**ALdehyde deHydrogenase (alh-10) in Caenorhabditis elegans**

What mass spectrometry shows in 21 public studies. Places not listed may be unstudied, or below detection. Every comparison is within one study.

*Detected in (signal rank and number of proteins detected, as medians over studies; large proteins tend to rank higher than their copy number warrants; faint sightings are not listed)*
* whole body — #570 of 5100 (5 studies, 380 to 2000)
* whole organism — #1400 of 4100 (4 studies, 1000 to 1700)
* L4 larva — #920 of 1700 (1 study)
* young adult — #1700 of 5200 (2 studies, 1400 to 2000)
* whole animal — #1700 of 4700 (4 studies, 600 to 2300)
* dauer larva — #1400 of 3100 (1 study)
* larva — #1500 of 3300 (1 study)
* adult worm — #1200 of 1900 (1 study)

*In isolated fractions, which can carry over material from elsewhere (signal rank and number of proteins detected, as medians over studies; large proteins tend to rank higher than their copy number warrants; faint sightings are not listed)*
* whole-animal lysate, soluble fraction — #850 of 4000 (1 study)

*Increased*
* single whole adult Caenorhabditis elegans worms | adult day 10 vs adult day 1 | 2.9-fold (n=10)
* single whole adult Caenorhabditis elegans worms | adult day 5 vs adult day 1 | 4.1-fold (n=11)
* insoluble fraction of lysate from non-synchronized hsp-17 deletion Caenorhabditis elegans heated at 37 °C | added Sip1 vs no added chaperone | 3.2-fold (n=4)
* whole adult C. elegans worms | day 15 vs day 1 of adulthood, wild type | 1.7-fold (n=4)

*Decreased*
* single whole aged Caenorhabditis elegans worms | mobility class C vs mobility class A | 1.8-fold (n=10)
* whole 4-day-old adult Caenorhabditis elegans EG1285 unc-47p::GFP GABAergic reporter worms | 200 µg/mL silica nanoparticles vs water mock control | 1.7-fold (n=6)